**Escherichia coli cycA D-serine/D-alanine/glycine transporter**

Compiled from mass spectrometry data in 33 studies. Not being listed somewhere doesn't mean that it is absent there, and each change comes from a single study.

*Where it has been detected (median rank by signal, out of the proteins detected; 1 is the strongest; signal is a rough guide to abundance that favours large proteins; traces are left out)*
biofilm | #540 of 2100 (2 studies, 510 to 570)
cultured cells | #990 of 1900 (22 studies, middle half 810 to 1100)
cultured cells (Escherichia coli with Piromyces finnis) | #1000 of 1600 (1 study)
cultured cells (Escherichia coli with Escherichia phage hildybeyeler) | #1600 of 2400 (1 study)
biofilm (Proteus mirabilis with Escherichia coli) | #3200 of 5300 (1 study)
biofilm (Proteus mirabilis with Escherichia coli with Enterococcus faecalis) | #3400 of 5700 (1 study)

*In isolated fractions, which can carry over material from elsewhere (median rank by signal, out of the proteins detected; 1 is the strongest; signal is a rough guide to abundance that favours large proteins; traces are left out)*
cultured cells, protein aggregates | #58 of 2400 (1 study)
cultured cells, 50S ribosomal subunits | #85 of 560 (1 study)
cultured cells, membranes | #280 of 1300 (1 study)

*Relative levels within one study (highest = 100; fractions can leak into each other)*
fractions of cultured cells: Tris/SDS-soluble fraction 100, Tris/Triton X-100-soluble fraction 75

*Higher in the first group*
aerobic vs anaerobic growth, wild type, in Escherichia coli K-12 MG1655 cells grown in MOPS glucose minimal medium: 2.1-fold (n=3)
relA spoT double mutant vs wild type, in Escherichia coli MG1655 cultures grown to mid-log phase: 9.2-fold (n=3)
5x rnpA49 amplification vs rnpA49 parent, both at 30 C, in Escherichia coli K-12 MG1655 cultures: 1.3-fold (n=2)
K4M* strain vs K4e parental strain, during mevalonate production, in engineered formatotrophic Escherichia coli K4 strains carrying the mevalonate pathway plasmid: 1.9-fold (n=4)
evolved K4Me1 vs K4e parental strain, during mevalonate production, in engineered formatotrophic Escherichia coli K4 strains carrying the mevalonate pathway plasmid: 2.2-fold (n=4)
evolved K4Me2 vs K4e parental strain, during mevalonate production, in engineered formatotrophic Escherichia coli K4 strains carrying the mevalonate pathway plasmid: 2.1-fold (n=4)
K4M* strain vs K4e parental strain, in engineered formatotrophic Escherichia coli K4 strains: 4.2-fold (n=3); this study has 2 more such comparisons
stationary phase (22 h) vs exponential phase (3 h), in Escherichia coli BLR(DE3) cells grown in Luria Bertani broth: 2.6-fold (n=5)

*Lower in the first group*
pta mutant vs wild type, in Escherichia coli cells: 3.4-fold (n=3)
fur ryhB double deletion vs wild type, anaerobic growth, in uropathogenic Escherichia coli CFT073 cells grown in MOPS glucose minimal medium: 1.5-fold (n=3)
nitroxoline-resistant mutant M1 vs wild type, in Escherichia coli ATCC 25922 grown to early stationary phase in Mueller-Hinton broth: 5.7-fold (n=4)
nitroxoline-resistant mutant M7 vs wild type, in Escherichia coli ATCC 25922 grown to early stationary phase in Mueller-Hinton broth: 4.3-fold (n=4)
nitroxoline-resistant mutant M10 vs wild type, in Escherichia coli ATCC 25922 grown to early stationary phase in Mueller-Hinton broth: 6.3-fold (n=4)
lon E240K suppressor vs rnpA49 parent, both at 30 C, in Escherichia coli K-12 MG1655 cultures: 1.6-fold (n=2)
lon E240K suppressor vs rnpA49 parent, both at 40 C, in Escherichia coli K-12 MG1655 cultures: 1.6-fold (n=2)
glucose plus casamino acids vs glucose only, wild type, in Escherichia coli BW25113 cells grown in M9 minimal medium: 2.5-fold (n=3)
glucose plus casamino acids vs glucose only, argR deletion, in Escherichia coli BW25113 cells grown in M9 minimal medium: 2.1-fold (n=3)
tolC ybjP double deletion vs wild type, exponential phase, in Escherichia coli BW25113 cells grown in Mueller Hinton broth, exponential phase: 6.3-fold (n=3)
tolC ybjP double deletion vs wild type, stationary phase, in Escherichia coli BW25113 cells grown in Mueller Hinton broth, stationary phase: 3.3-fold (n=3)
Resc4 expression vs natural metC expression, in soluble fraction of E. coli delta metC cells grown in minimal medium to stationary phase: 2.1-fold (n=3)
0.05 mM IPTG vs no IPTG, phaB plasmid, in engineered E. coli strain MX203 cultures: 3-fold (n=3)
0.5 mM IPTG vs no IPTG, phaB plasmid, in engineered E. coli strain MX203 cultures: 5.6-fold (n=3)

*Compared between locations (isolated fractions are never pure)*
Tris/Triton X-100-soluble fraction vs Tris-soluble fraction, in Escherichia coli K-12 MG1655 cells grown in LB to early stationary phase: quantified only in Triton-soluble (n=3)
Tris/SDS-soluble fraction vs Tris-soluble fraction, in Escherichia coli K-12 MG1655 cells grown in LB to early stationary phase: quantified only in SDS-soluble (n=3)